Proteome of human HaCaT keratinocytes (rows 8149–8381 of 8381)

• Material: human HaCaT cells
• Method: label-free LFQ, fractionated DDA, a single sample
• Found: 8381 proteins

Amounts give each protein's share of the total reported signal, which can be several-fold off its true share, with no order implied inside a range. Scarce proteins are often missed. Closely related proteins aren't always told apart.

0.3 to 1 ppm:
• A1BG
• A8K8Z0, cDNA FLJ78763
• ABHD18
• ADPRM
• AGAP1
• ANKRD12
• ANKS6
• APOL6
• ARHGEF3
• ATP7A
• ATXN7L2
• AZGP1
• B4DYS2, cDNA FLJ53246, moderately similar to Zinc finger protein 451
• BCDIN3D
• C16orf87
• C5orf34
• C9orf72
• CAB39L
• CABLES2
• CACNB2
• CALHM5
• CARD6
• CCDC28A
• CCNE1
• CHIC2
• CHKB
• CLK4
• CLN3
• COQ10B
• CPA4
• CPEB4
• CREB5
• CTDSP2
• CYTH3
• DEDD
• DENND1A
• DEPDC1
• DEPDC7
• DET1
• DOP1A
• ELK4
• EOLA2/EOLA1
• ERN1
• FAM117B
• FAM193B
• FAM50B
• FOS
• GARRE1
• GBA2
• GCHFR
• GRTP1
• GSDMB
• GUCD1
• HAPSTR1
• HEG1
• HERC3
• HLA-B
• HR
• HRH1
• HRMT1L2
• IDS
• IDUA
• IL20RB
• INO80D
• KAZN
• KCNAB2
• KCTD21
• KDELR3
• KDM4C
• LDHD
• LIMD2
• LRIG2
• LRRK2
• MAFG
• MAST3
• MDM2
• METTL6
• MIIP
• MNS1
• MRPL52
• MRS2
• MSX2
• NIPA2
• NRBP2
• NXT2
• PCNX1
• PDP2
• PDZD2
• PEAK1
• PGGHG
• PGPEP1
• PLEKHB2
• PLEKHG1
• PPARG
• PRICKLE2
• PRKAR2B
• PRMT9
• PTPDC1
• RAB30
• RAD51D
• RAD54L
• RAD9A
• RBBP8NL
• RGCC
• RGS12
• RIC1
• RILPL2
• RNF146
• RNFT2
• SIX1
• SKIL
• SLC35E2B/SLC35E2A
• SLX1B
• SOS2
• SP140L
• SRRD
• STEAP1
• STK16
• STK17B
• SUPT20H
• TADA2A
• TAF11
• TAF13
• TATDN2
• TBCCD1
• TBX3
• TECPR1
• TGFB2
• TIGD1
• TMEM260
• TRAIP
• TRAPPC14
• TRIM35
• TSPYL5
• TTMP
• TUBD1
• UBALD2
• UBXN11
• ULBP3
• UNKL
• USP38
• USP53
• VPS54
• WDR19
• ZBTB48
• ZFP1
• ZNF219
• ZNF286A/ZNF286B
• ZNF561
• ZNF562
• ZNF616
• ZNF747
• ZNF831

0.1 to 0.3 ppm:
• ABCA2
• ADAMTSL4
• BHLHE41
• BICRAL
• BTBD7
• C2orf74
• CASTOR2
• CCSAP
• CENPA
• CERS4
• CHSY3
• CLCN6
• COX10
• CREB3L4
• DGKQ
• DNMT3B
• DYRK1B
• E2F5
• E2F7
• ELK3
• FAM13A
• FAM89A
• FKTN
• GLS2
• HECW2
• HIPK4
• IFI44
• IL4R
• JCAD
• KCNJ15
• KDM6B
• KIF24
• MKS1
• MTHFR
• NAA60
• NR1D2
• NRSN2
• PHF20
• PHF21A
• PPP1R15B
• PTGIS
• PTPRC
• RASSF8
• RCHY1
• REV1
• RMDN2
• RNF166
• RUBCN
• SAMD12
• SCARA3
• SGSM3
• SH2B2
• SLC25A23
• SLC43A2
• SLC49A4
• SPIRE1
• SYDE1
• TAF1B
• TCP11L2
• TMEM67
• TNFSF9
• TRIM36
• TRIM8
• USP18
• VANGL2
• ZBTB41
• ZBTB8A
• ZFP62
• ZFP90
• ZNF160
• ZNF17
• ZNF445
• ZNF513
• ZNF595/ZNF519
• ZNF654
• ZNF670
• ZNF692
• ZSWIM6

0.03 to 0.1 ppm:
• AOC1
• SPTB